# Caenorhabditis elegans cgh-1 (ATP-dependent RNA helicase cgh-1)

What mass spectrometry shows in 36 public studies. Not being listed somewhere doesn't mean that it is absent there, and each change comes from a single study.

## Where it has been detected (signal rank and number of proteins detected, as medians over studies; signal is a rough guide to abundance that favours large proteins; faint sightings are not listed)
• gonad	#80 of 2500 (1 study)
• germline	#51 of 720 (1 study)
• whole animal	#140 of 4300 (5 studies, 120 to 180)
• whole body	#170 of 4700 (11 studies, middle half 140 to 270)
• whole organism	#180 of 4100 (6 studies, 110 to 600)
• gravid adult	#200 of 3400 (1 study)
• young adult	#230 of 3000 (4 studies, 140 to 430)
• adult worm	#220 of 2100 (1 study)
• embryo	#240 of 1900 (1 study)
• whole worm	#230 of 1400 (1 study)
• whole body (Caenorhabditis elegans with Salmonella enterica)	#140 of 320 (1 study)
• L4 larva	#590 of 3800 (2 studies, 460 to 720)
• larva	#780 of 3300 (1 study)
• intestine	#650 of 2100 (1 study)
• dauer larva	#920 of 3100 (1 study)

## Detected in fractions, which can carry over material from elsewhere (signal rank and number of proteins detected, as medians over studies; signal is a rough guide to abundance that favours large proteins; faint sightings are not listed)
• whole animal, insoluble fraction	#150 of 3900 (1 study)
• whole animal, polysomes	#200 of 2900 (1 study)
• whole-animal lysate, insoluble fraction	#300 of 2700 (1 study)
• L4 larva, mitochondria	#460 of 5900 (1 study)
• whole-animal lysate, soluble fraction	#390 of 4000 (1 study)

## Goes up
• vhl-1(ok161) mutant vs wild type, in young adult Caenorhabditis elegans worms: 1.5-fold (n=3)
• cisplatin (300 ug/ml, 6 h) vs untreated, in 1-day-old adult Caenorhabditis elegans wild-type worms: 1.4-fold (n=4)

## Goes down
• day 6 vs day 0, wild type, in insoluble protein aggregates from Caenorhabditis elegans: 2.4-fold (n=3)
• day 15 vs day 1 of adulthood, wild type, in whole adult C. elegans worms: 2-fold (n=4)
• rpn-6 RNAi vs empty vector RNAi, in whole day 5 adult Caenorhabditis elegans worms: quantified only in Vector RNAi (n=3)

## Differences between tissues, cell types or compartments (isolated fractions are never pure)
• gonad vs intestine, single-worm tissue, in Caenorhabditis elegans: 12-fold higher (n=6)
• gonad vs intestine, tissue pooled from five worms, in Caenorhabditis elegans: 4-fold higher (n=4)
• gonad vs intestine, in Caenorhabditis elegans: 17-fold higher (n=3)